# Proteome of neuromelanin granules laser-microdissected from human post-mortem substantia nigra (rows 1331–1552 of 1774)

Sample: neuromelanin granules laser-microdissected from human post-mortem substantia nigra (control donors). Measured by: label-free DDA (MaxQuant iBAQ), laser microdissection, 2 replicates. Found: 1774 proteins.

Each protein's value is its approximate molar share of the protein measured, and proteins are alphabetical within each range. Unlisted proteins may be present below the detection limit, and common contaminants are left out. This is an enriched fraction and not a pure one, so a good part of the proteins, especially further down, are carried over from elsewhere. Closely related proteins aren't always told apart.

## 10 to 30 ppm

| symbol | accession | description | known location |
| --- | --- | --- | --- |
| AAAS | Q9NRG9 | Aladin | nucleus and nuclear pore complex |
| AAK1 | Q2M2I8 | AP2-associated protein kinase 1 | cell membrane and membrane |
| ABHD12 | Q8N2K0 | Lysophosphatidylserine lipase ABHD12 | endoplasmic reticulum |
| ABHD16A | O95870 | Phosphatidylserine lipase ABHD16A | membrane |
| ACAD8 | Q9UKU7 | Isobutyryl-CoA dehydrogenase, mitochondrial | mitochondrion |
| ACAT2 | Q9BWD1 | Acetyl-CoA acetyltransferase, cytosolic | cytoplasm and cytosol |
| ACE | P12821 | Angiotensin-converting enzyme | cell membrane and cytoplasm |
| ACOT8 | O14734 | Acyl-coenzyme A thioesterase 8 | peroxisome |
| ACSL4 | O60488 | Long-chain-fatty-acid--CoA ligase 4 | mitochondrion and peroxisome |
| ACSL6 | Q9UKU0 | Long-chain-fatty-acid--CoA ligase 6 | mitochondrion and peroxisome |
| ACTR1B | P42025 | Beta-centractin | cytoplasm and cytoskeleton |
| ADH7 | P40394 | All-trans-retinol dehydrogenase [NAD(+)] ADH7 | cytoplasm |
| AGPAT1 | Q99943 | 1-acyl-sn-glycerol-3-phosphate acyltransferase alpha | endoplasmic reticulum |
| AIP | O00170 | AH receptor-interacting protein | cytoplasm |
| AKAP12 | Q02952 | A-kinase anchor protein 12 | cytoplasm and cell cortex |
| ALCAM | Q13740 | CD166 antigen | cell membrane and cell projection |
| AP1M1 | Q9BXS5 | AP-1 complex subunit mu-1 | Golgi and cytoplasmic vesicle |
| AP3B1 | O00203 | AP-3 complex subunit beta-1 | cytoplasmic vesicle and clathrin-coated vesicle membrane |
| AP3B2 | Q13367 | AP-3 complex subunit beta-2 | cytoplasmic vesicle and clathrin-coated vesicle membrane |
| AP3D1 | O14617 | AP-3 complex subunit delta-1 | cytoplasm and Golgi |
| ARHGAP1 | Q07960 | Rho GTPase-activating protein 1 | cytoplasm |
| ARSA | P15289 | Arylsulfatase A | endoplasmic reticulum and lysosome |
| ASPH | Q12797 | Aspartyl/asparaginyl beta-hydroxylase | endoplasmic reticulum and sarcoplasmic reticulum membrane |
| ATP2B1 | P20020 | Plasma membrane calcium-transporting ATPase 1 | cell membrane and basolateral cell membrane |
| ATP2B4 | P23634 | Plasma membrane calcium-transporting ATPase 4 | cell membrane and cell projection |
| ATP6AP1 | Q15904 | V-type proton ATPase subunit S1 | endoplasmic reticulum and cytoplasmic vesicle |
| ATXN10 | Q9UBB4 | Ataxin-10 | cytoplasm and perinuclear region |
| B3GAT3 | O94766 | Galactosylgalactosylxylosylprotein 3-beta-glucuronosyltransferase 3 | Golgi |
| B4GAT1 | O43505 | Beta-1,4-glucuronyltransferase 1 | Golgi |
| BAG6 | P46379 | Large proline-rich protein BAG6 | cytoplasm and cytosol |
| BPNT1 | O95861 | 3'(2'),5'-bisphosphate nucleotidase 1 |  |
| BRK1 | Q8WUW1 | Protein BRICK1 | cytoplasm and cytoskeleton |
| C3 | P01024 | Complement C3 | secreted and cell surface |
| CAB39 | Q9Y376 | Calcium-binding protein 39 | cytoplasm |
| CAMK2G | Q13555 | Calcium/calmodulin-dependent protein kinase type II subunit gamma | sarcoplasmic reticulum membrane |
| CAPN1 | P07384 | Calpain-1 catalytic subunit | cytoplasm and cell membrane |
| CCAR2 | Q8N163 | Cell cycle and apoptosis regulator protein 2 | nucleus and cytoplasm |
| CDV3 | Q9UKY7 | Protein CDV3 homolog | cytoplasm |
| CHCHD6 | Q9BRQ6 | MICOS complex subunit MIC25 | mitochondrion |
| CHGB | P05060 | Secretogranin-1 | secreted |
| CHID1 | Q9BWS9 | Chitinase domain-containing protein 1 | secreted and lysosome |
| CLCN6 | P51797 | H(+)/Cl(-) exchange transporter 6 | late endosome membrane |
| CLIC4 | Q9Y696 | Chloride intracellular channel protein 4 | cytoplasm and cytoskeleton |
| CLPTM1 | O96005 | Putative lipid scramblase CLPTM1 | membrane |
| CLPTM1L | Q96KA5 | Lipid scramblase CLPTM1L | endoplasmic reticulum |
| CLVS1/CLVS2 | Q8IUQ0 | Clavesin-1 | Golgi and cytoplasmic vesicle |
| COPB1 | P53618 | Coatomer subunit beta | cytoplasm and Golgi |
| COPS2 | P61201 | COP9 signalosome complex subunit 2 | cytoplasm and nucleus |
| COPS8 | Q99627 | COP9 signalosome complex subunit 8 | cytoplasm and nucleus |
| COQ9 | O75208 | Ubiquinone biosynthesis protein COQ9, mitochondrial | mitochondrion |
| CORO1C | Q9ULV4 | Coronin-1C | cell membrane and cell projection |
| CPEB4/CPEB3/CPEB2 | Q17RY0 | Cytoplasmic polyadenylation element-binding protein 4 | cytoplasm and cell projection |
| CPT1A | P50416 | Carnitine O-palmitoyltransferase 1, liver isoform | mitochondrion |
| CPT2 | P23786 | Carnitine O-palmitoyltransferase 2, mitochondrial | mitochondrion |
| CTBP1 | Q13363 | C-terminal-binding protein 1 | cytoplasm and nucleus |
| CTNNA2 | P26232 | Catenin alpha-2 | cell membrane and cytoplasm |
| CYRIA | Q9H0Q0 | CYFIP-related Rac1 interactor A | membrane |
| DCTN4 | Q9UJW0 | Dynactin subunit 4 | cytoplasm and cytoskeleton |
| DDAH2 | O95865 | Putative hydrolase DDAH2 | cytoplasm and mitochondrion |
| DDB1 | Q16531 | DNA damage-binding protein 1 | cytoplasm and nucleus |
| DDX17 | Q92841 | Probable ATP-dependent RNA helicase DDX17 | nucleus and nucleolus |
| DDX6 | P26196 | Probable ATP-dependent RNA helicase DDX6 | cytoplasm and p-body |
| DHX30 | Q7L2E3 | ATP-dependent RNA helicase DHX30 | cytoplasm and mitochondrion |
| DHX36 | Q9H2U1 | ATP-dependent DNA/RNA helicase DHX36 | nucleus and cytoplasm |
| DNAJC19 | Q96DA6 | Mitochondrial import inner membrane translocase subunit TIM14 | mitochondrion |
| DNPH1 | O43598 | 5-hydroxymethyl-dUMP N-hydrolase | cytoplasm and nucleus |
| DPP3 | Q9NY33 | Dipeptidyl peptidase 3 | cytoplasm and cytosol |
| DUSP3 | P51452 | Dual specificity protein phosphatase 3 | nucleus and cytoplasm |
| DYNC1LI2 | O43237 | Cytoplasmic dynein 1 light intermediate chain 2 | cytoplasm and cytoskeleton |
| EIF2B4 | Q9UI10 | Translation initiation factor eIF2B subunit delta | cytoplasm and cytosol |
| EIF2B5 | Q13144 | Translation initiation factor eIF2B subunit epsilon | cytoplasm and cytosol |
| EIF2S2 | P20042 | Eukaryotic translation initiation factor 2 subunit 2 | cytoplasm and cytosol |
| EIF3C/EIF3CL | Q99613 | Eukaryotic translation initiation factor 3 subunit C | cytoplasm |
| EIF3D | O15371 | Eukaryotic translation initiation factor 3 subunit D | cytoplasm |
| EIF3H | O15372 | Eukaryotic translation initiation factor 3 subunit H | cytoplasm |
| EIF3I | Q13347 | Eukaryotic translation initiation factor 3 subunit I | cytoplasm |
| EIF3L | Q9Y262 | Eukaryotic translation initiation factor 3 subunit L | cytoplasm |
| EIF4G1 | Q04637 | Eukaryotic translation initiation factor 4 gamma 1 | cytoplasm and nucleus |
| ELAPOR2 | A8MWY0 | Endosome/lysosome-associated apoptosis and autophagy regulator family member 2 | cell membrane |
| ELAVL3 | Q14576 | ELAV-like protein 3 |  |
| EMC3 | Q9P0I2 | ER membrane protein complex subunit 3 | endoplasmic reticulum |
| EMC8 | O43402 | ER membrane protein complex subunit 8 | endoplasmic reticulum |
| EMD | P50402 | Emerin | nucleus |
| EPM2AIP1 | Q7L775 | EPM2A-interacting protein 1 | endoplasmic reticulum |
| EPN1 | Q9Y6I3 | Epsin-1 | cytoplasm and cell membrane |
| ERLIN2 | O94905 | Erlin-2 | endoplasmic reticulum |
| ERMP1 | Q7Z2K6 | Endoplasmic reticulum metallopeptidase 1 | endoplasmic reticulum |
| ERO1A | Q96HE7 | ERO1-like protein alpha | endoplasmic reticulum and Golgi |
| ESYT1 | Q9BSJ8 | Extended synaptotagmin-1 | endoplasmic reticulum and cell membrane |
| ETF1 | P62495 | Eukaryotic peptide chain release factor subunit 1 | cytoplasm |
| ETFDH | Q16134 | Electron transfer flavoprotein-ubiquinone oxidoreductase, mitochondrial | mitochondrion |
| FAM120A | Q9NZB2 | Constitutive coactivator of PPAR-gamma-like protein 1 | cytoplasm and cell membrane |
| FASN | P49327 | Fatty acid synthase | cytoplasm and melanosome |
| FDXR | P22570 | NADPH:adrenodoxin oxidoreductase, mitochondrial | mitochondrion |
| FN3KRP | Q9HA64 | Ketosamine-3-kinase |  |
| FSD1L | Q9BXM9 | FSD1-like protein |  |
| FXR2 | P51116 | RNA-binding protein FXR2 | cytoplasm and cytoplasmic ribonucleoprotein granule |
| GDAP1L1 | Q96MZ0 | Ganglioside-induced differentiation-associated protein 1-like 1 |  |
| GLA | P06280 | Alpha-galactosidase A | lysosome |
| GLB1 | P16278 | Beta-galactosidase | lysosome and cytoplasm |
| GLTP | Q9NZD2 | Glycolipid transfer protein | cytoplasm |
| GMFB | P60983 | Glia maturation factor beta |  |
| GMPR | P36959 | GMP reductase 1 |  |
| GMPR2 | Q9P2T1 | GMP reductase 2 |  |
| GNAI3 | P08754 | Guanine nucleotide-binding protein G(i) subunit alpha-3 | cytoplasm and cell membrane |
| GNL1 | P36915 | Guanine nucleotide-binding protein-like 1 |  |
| GSK3A | P49840 | Glycogen synthase kinase-3 alpha |  |
| GSTT1 | P30711 | Glutathione S-transferase theta-1 | cytoplasm |
| HAPLN4 | Q86UW8 | Hyaluronan and proteoglycan link protein 4 | secreted and extracellular space |
| HDLBP | Q00341 | Vigilin | cytoplasm and nucleus |
| HID1 | Q8IV36 | Protein HID1 | cytoplasm and Golgi |
| HLA-A | P04439 | HLA class I histocompatibility antigen, A alpha chain | cell membrane and endoplasmic reticulum |
| HOOK3 | Q86VS8 | Protein Hook homolog 3 | cytoplasm and cytoskeleton |
| HSP90AB4P | Q58FF6 | Putative heat shock protein HSP 90-beta 4 | cytoplasm |
| HSPB6 | O14558 | Heat shock protein beta-6 | cytoplasm and nucleus |
| INTS6L/INTS6 | Q5JSJ4 | Integrator complex subunit 6-like |  |
| IPO5 | O00410 | Importin-5 | cytoplasm and nucleus |
| KARS1 | Q15046 | Lysine--tRNA ligase | cytoplasm and cytosol |
| KHSRP | Q92945 | Far upstream element-binding protein 2 | nucleus and cytoplasm |
| KIAA0513 | O60268 | Uncharacterized protein KIAA0513 | cytoplasm |
| KYAT3 | Q6YP21 | Kynurenine--oxoglutarate transaminase 3 |  |
| LANCL2 | Q9NS86 | LanC-like protein 2 | nucleus and cytoplasm |
| LGALS3BP | Q08380 | Galectin-3-binding protein | secreted and extracellular space |
| LLGL1 | Q15334 | Lethal(2) giant larvae protein homolog 1 | early endosome membrane and Golgi |
| LMAN1 | P49257 | Protein ERGIC-53 | endoplasmic reticulum and Golgi |
| LMAN2 | Q12907 | Vesicular integral-membrane protein VIP36 | endoplasmic reticulum and Golgi |
| LRPAP1 | P30533 | Alpha-2-macroglobulin receptor-associated protein | rough endoplasmic reticulum lumen and endoplasmic reticulum |
| LSS | P48449 | Lanosterol synthase | endoplasmic reticulum |
| MACROD1 | Q9BQ69 | ADP-ribose glycohydrolase MACROD1 | nucleus |
| MAGOH/MAGOHB | P61326 | Protein mago nashi homolog | nucleus and cytoplasm |
| MECP2 | P51608 | Methyl-CpG-binding protein 2 | nucleus |
| METAP2 | P50579 | Methionine aminopeptidase 2 | cytoplasm |
| MMAB | Q96EY8 | Corrinoid adenosyltransferase MMAB | mitochondrion |
| MRPL21 | Q7Z2W9 | Large ribosomal subunit protein bL21m | mitochondrion |
| MRPL43 | Q8N983 | Large ribosomal subunit protein mL43 | mitochondrion |
| MRPS11 | P82912 | Small ribosomal subunit protein uS11m | mitochondrion |
| MRPS23 | Q9Y3D9 | Small ribosomal subunit protein mS23 | mitochondrion |
| MTCH1 | Q9NZJ7 | Mitochondrial carrier homolog 1 | mitochondrion |
| MTHFD1 | P11586 | C-1-tetrahydrofolate synthase, cytoplasmic | cytoplasm |
| MTX3 | Q5HYI7 | Metaxin-3 | mitochondrion |
| MX1/MX2 | P20591 | Interferon-induced GTP-binding protein Mx1 | cytoplasm and endoplasmic reticulum |
| MYH10 | P35580 | Myosin-10 | cell projection and lamellipodium |
| NCAM2 | O15394 | Neural cell adhesion molecule 2 | cell membrane |
| NIT2 | Q9NQR4 | Omega-amidase NIT2 | cytoplasm |
| NOP58 | Q9Y2X3 | Nucleolar protein 58 | nucleus and nucleolus |
| NSMCE3 | Q96MG7 | Non-structural maintenance of chromosomes element 3 homolog | cytoplasm and nucleus |
| NUDC | Q9Y266 | Nuclear migration protein nudC | cytoplasm and cytoskeleton |
| OSBP | P22059 | Oxysterol-binding protein 1 | cytoplasm and cytosol |
| PABPN1 | Q86U42 | Polyadenylate-binding protein 2 | nucleus and cytoplasm |
| PALM | O75781 | Paralemmin-1 | cell membrane and cell projection |
| PBRM1 | Q86U86 | Protein polybromo-1 | nucleus |
| PBXIP1 | Q96AQ6 | Pre-B-cell leukemia transcription factor-interacting protein 1 | cytoplasm and cytoskeleton |
| PCCA | P05165 | Propionyl-CoA carboxylase alpha chain, mitochondrial | mitochondrion |
| PEPD | P12955 | Xaa-Pro dipeptidase |  |
| PEX13 | Q92968 | Peroxisomal membrane protein PEX13 | peroxisome |
| PGM2L1 | Q6PCE3 | Glucose 1,6-bisphosphate synthase | cytoplasm and cytosol |
| PHF24 | Q9UPV7 | PHD finger protein 24 |  |
| PIR | O00625 | Pirin | nucleus and cytoplasm |
| PITPNA | Q00169 | Phosphatidylinositol transfer protein alpha isoform | cytoplasm and nucleus |
| PLCB1 | Q9NQ66 | 1-phosphatidylinositol 4,5-bisphosphate phosphodiesterase beta-1 | nucleus and cytoplasm |
| PNMA1 | Q8ND90 | Paraneoplastic antigen Ma1 | nucleus and nucleolus |
| PNP | P00491 | Purine nucleoside phosphorylase | cytoplasm |
| PON2 | Q15165 | Serum paraoxonase/arylesterase 2 | membrane |
| PPM1A | P35813 | Protein phosphatase 1A | nucleus and cytoplasm |
| PPME1 | Q9Y570 | Protein phosphatase methylesterase 1 |  |
| PPP2R5E | Q16537 | Serine/threonine-protein phosphatase 2A 56 kDa regulatory subunit epsilon isoform | cytoplasm |
| PREPL | Q4J6C6 | Prolyl endopeptidase-like | cytoplasm and cytosol |
| PRKCB | P05771 | Protein kinase C beta type | cytoplasm and nucleus |
| PRPF19 | Q9UMS4 | Pre-mRNA-processing factor 19 | nucleus and nucleoplasm |
| PRPSAP1 | Q14558 | Phosphoribosyl pyrophosphate synthase-associated protein 1 |  |
| PRPSAP2 | O60256 | Phosphoribosyl pyrophosphate synthase-associated protein 2 |  |
| PRXL2B | Q8TBF2 | Prostamide/prostaglandin F synthase | cytoplasm and cytosol |
| PSIP1 | O75475 | PC4 and SFRS1-interacting protein | nucleus |
| PSMD12 | O00232 | 26S proteasome non-ATPase regulatory subunit 12 |  |
| PSMD13 | Q9UNM6 | 26S proteasome non-ATPase regulatory subunit 13 |  |
| PSMD8 | P48556 | 26S proteasome non-ATPase regulatory subunit 8 |  |
| PTGES2 | Q9H7Z7 | Prostaglandin E synthase 2 | Golgi and cytoplasm |
| PTRH2 | Q9Y3E5 | Peptidyl-tRNA hydrolase 2, mitochondrial | mitochondrion |
| QPRT | Q15274 | Nicotinate-nucleotide pyrophosphorylase [carboxylating] |  |
| RAD23B | P54727 | UV excision repair protein RAD23 homolog B | nucleus and cytoplasm |
| RANGAP1 | P46060 | Ran GTPase-activating protein 1 | cytoplasm and nucleus |
| RAP2B | P61225 | Ras-related protein Rap-2b | recycling endosome membrane |
| REEP2 | Q9BRK0 | Receptor expression-enhancing protein 2 | membrane |
| RETREG2 | Q8NC44 | Reticulophagy regulator 2 | endoplasmic reticulum |
| RGS7 | P49802 | Regulator of G-protein signaling 7 | cytoplasm and cytosol |
| RHBDD2 | Q6NTF9 | Rhomboid domain-containing protein 2 | Golgi |
| SAFB | Q15424 | Scaffold attachment factor B1 | nucleus |
| SCFD1 | Q8WVM8 | Sec1 family domain-containing protein 1 | cytoplasm and endoplasmic reticulum |
| SDR39U1 | Q9NRG7 | Epimerase family protein SDR39U1 |  |
| SEC14L2 | O76054 | SEC14-like protein 2 | cytoplasm and nucleus |
| SEC23B | Q15437 | Protein transport protein Sec23B | cytoplasmic vesicle and copii-coated vesicle membrane |
| SEPTIN4 | O43236 | Septin-4 | cytoplasm and cell projection |
| SEPTIN6 | Q14141 | Septin-6 | cytoplasm and cytoskeleton |
| SERBP1 | Q8NC51 | SERPINE1 mRNA-binding protein 1 | cytoplasm and nucleus |
| SET/SETSIP | Q01105 | Protein SET | cytoplasm and cytosol |
| SGTB | Q96EQ0 | Small glutamine-rich tetratricopeptide repeat-containing protein beta |  |
| SH3GL3 | Q99963 | Endophilin-A3 | cytoplasm and early endosome membrane |
| SLC12A5 | Q9H2X9 | Solute carrier family 12 member 5 | cell membrane and cell projection |
| SLC8A2 | Q9UPR5 | Sodium/calcium exchanger 2 | cell membrane and basolateral cell membrane |
| SLC9A6 | Q92581 | Sodium/hydrogen exchanger 6 | endosome membrane and recycling endosome membrane |
| SQSTM1 | Q13501 | Sequestosome-1 | cytoplasmic vesicle and autophagosome |
| SRC | P12931 | Proto-oncogene tyrosine-protein kinase Src | cell membrane and mitochondrion |
| SRM | P19623 | Spermidine synthase |  |
| SRP68 | Q9UHB9 | Signal recognition particle subunit SRP68 | cytoplasm and nucleus |
| SRPK2 | P78362 | SRSF protein kinase 2 | cytoplasm and nucleus |
| SRSF6 | Q13247 | Serine/arginine-rich splicing factor 6 | nucleus |
| STAU1 | O95793 | Double-stranded RNA-binding protein Staufen homolog 1 | cytoplasm and rough endoplasmic reticulum |
| STK39 | Q9UEW8 | STE20/SPS1-related proline-alanine-rich protein kinase | cytoplasm and nucleus |
| STT3B | Q8TCJ2 | Dolichyl-diphosphooligosaccharide--protein glycosyltransferase subunit STT3B | endoplasmic reticulum |
| SYN3 | O14994 | Synapsin-3 | cytoplasmic vesicle and secretory vesicle |
| TACO1 | Q9BSH4 | Translational activator of cytochrome c oxidase 1 | mitochondrion |
| TAGLN2 | P37802 | Transgelin-2 |  |
| TARS1 | P26639 | Threonine--tRNA ligase 1, cytoplasmic | cytoplasm |
| TECR | Q9NZ01 | Very-long-chain enoyl-CoA reductase | endoplasmic reticulum |
| TMEM230 | Q96A57 | Transmembrane protein 230 | membrane and Golgi |
| TMX3 | Q96JJ7 | Protein disulfide-isomerase TMX3 | endoplasmic reticulum |
| TSC22D1 | Q15714 | TSC22 domain family protein 1 | cytoplasm and nucleus |
| TXNRD1 | Q16881 | Thioredoxin reductase 1, cytoplasmic | cytoplasm and nucleus |
| UPF1 | Q92900 | Regulator of nonsense transcripts 1 | cytoplasm and p-body |
| VGF | O15240 | Neurosecretory protein VGF | secreted and cytoplasmic vesicle |
| WARS1 | P23381 | Tryptophan--tRNA ligase, cytoplasmic | cytoplasm |
| YARS1 | P54577 | Tyrosine--tRNA ligase, cytoplasmic | cytoplasm and nucleus |